# Pseudomonas putida fklB-II Peptidyl-prolyl cis-trans isomerase

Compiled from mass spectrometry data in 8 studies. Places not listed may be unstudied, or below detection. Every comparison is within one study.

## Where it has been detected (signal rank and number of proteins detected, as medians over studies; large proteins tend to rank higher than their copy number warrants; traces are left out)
- cultured cells — rank 420 of 2100 (8 studies, middle half 240 to 440)

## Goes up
- CRISPRi array targeting PP_0368, PP_0528, PP_0751, PP_0815 vs control strain, in Pseudomonas putida KT2440 engineered strains for isoprenol production: 2.2x (n=3)

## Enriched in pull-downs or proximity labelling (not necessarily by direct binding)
- PQQ2 probe vs native PQQ, in Pseudomonas putida KT2440 cells labeled in situ and enriched on streptavidin: 8x (n=4)
- PQQ4 probe vs native PQQ, in Pseudomonas putida KT2440 cells labeled in situ and enriched on streptavidin: 4.6x (n=4)
- PQQ6 probe vs native PQQ, in Pseudomonas putida KT2440 cells labeled in situ and enriched on streptavidin: 2.2x (n=4)